**COR15B, Protein COLD-REGULATED 15B, chloroplastic in Arabidopsis thaliana**

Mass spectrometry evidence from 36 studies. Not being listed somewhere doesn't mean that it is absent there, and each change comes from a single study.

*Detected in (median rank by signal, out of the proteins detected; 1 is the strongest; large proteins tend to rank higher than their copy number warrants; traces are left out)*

• leaf: #260 of 2300 (16 studies, middle half 120 to 480)
• whole plant: #990 of 4600 (3 studies, 170 to 6100)
• shoot: #910 of 3800 (2 studies, 550 to 1300)
• seedling: #1300 of 4800 (6 studies, 590 to 3600)
• leaf epidermis: #1200 of 3700 (1 study)
• leaf epidermis (Arabidopsis thaliana with Fusarium graminearum): #1300 of 3600 (1 study)

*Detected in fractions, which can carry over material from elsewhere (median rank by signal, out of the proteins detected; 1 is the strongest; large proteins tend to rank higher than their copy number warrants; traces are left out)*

• leaf, apoplastic fluid: #280 of 1300 (1 study)
• leaf, membranes: #500 of 2600 (1 study)
• leaf, chloroplasts: #380 of 1400 (1 study)

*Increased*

• rosette leaves of Arabidopsis thaliana Col-0 plants; combined high light and chilling stress (72 h) vs control conditions, in Col-0: 1.7-fold (n=3)
• rosette leaves of Arabidopsis thaliana pgm1 mutant plants; combined high light and chilling stress (72 h) vs control conditions, in pgm1 mutant: 1.7-fold (n=3)
• leaves of hydroponically grown Arabidopsis thaliana plants carrying dexamethasone-inducible Agrobacterium ipt (DEX:IPT); cold (5 °C, 7 days) at low light vs 20 °C at standard light, both with dexamethasone: 2.8-fold
• apoplastic cell wall-associated proteins extracted with CaCl2 from rosettes of Arabidopsis thaliana accession Col-0; cold acclimation vs non-acclimated: 5.6-fold (n=4)
• apoplastic cell wall-associated proteins extracted with CaCl2 from rosettes of Arabidopsis thaliana accession N14; cold acclimation vs non-acclimated: 1.9-fold (n=4)
• whole seedlings of Arabidopsis thaliana Col-0 grown 3 days in the dark; 48 h white light vs 0 h (etiolated): 2.9-fold (n=3)

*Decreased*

• leaves of mature rosette of Arabidopsis thaliana; ciaf1-1 mutant vs wild type Col-0: 1.4-fold (n=2)
• rosette leaves of hydroponically grown Arabidopsis thaliana Col-0 plants; iron deficiency vs control: 2.4-fold (n=4)
• rosette leaves of hydroponically grown Arabidopsis thaliana Col-0 plants; simultaneous copper and iron deficiency vs control: 2.4-fold (n=4)
• leaves of Arabidopsis thaliana plants; hypk-1 mutant vs wild type: 2.2-fold (n=3)
• leaves of Arabidopsis thaliana; amiNAA10 knockdown vs wild type: 2.6-fold (n=3)
• leaves of 28-day-old Arabidopsis thaliana plants; pNHP1 line vs wild type: 11-fold (n=3)
• leaves of 28-day-old Arabidopsis thaliana plants; pNHP2 line vs wild type: 8.1-fold (n=3)
• leaves of 5-week-old Arabidopsis thaliana Col-0 plants; 8 h high light vs normal light, in deg1 mutant: 1.6-fold (n=4)
• seedlings of Arabidopsis thaliana Col-0; gun1-101 clpc1 double mutant (20 days) vs wild type (11 days): 1.8-fold (n=3)
• Arabidopsis thaliana plants; carbon starvation vs control with carbon, in atg7 knockout: 3.4-fold (n=4)
• Arabidopsis thaliana plants; carbon starvation vs control with carbon, in atg8 nine-gene mutant: 2.9-fold (n=4)